MS – Malate synthase in Oryza sativa

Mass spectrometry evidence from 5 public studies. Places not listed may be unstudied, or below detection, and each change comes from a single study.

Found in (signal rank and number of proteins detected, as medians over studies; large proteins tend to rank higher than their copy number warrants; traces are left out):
leaf (Oryza sativa with Magnaporthe oryzae): #160 of 2300 (1 study)
seed: #450 of 6000 (1 study)
leaf: #1200 of 7500 (3 studies, 760 to 1800)
seedling: #1600 of 4200 (1 study)

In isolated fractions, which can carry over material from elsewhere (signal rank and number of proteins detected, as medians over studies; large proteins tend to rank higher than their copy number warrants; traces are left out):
mature grain, starch granules: #250 of 1200 (1 study)

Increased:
150 mM NaCl (12 h) vs untreated [leaves of two-week-old hydroponically grown rice plants]: 2.6× (n=3)

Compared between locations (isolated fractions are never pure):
seed vs leaf [Oryza sativa]: 3.5× higher (n=3)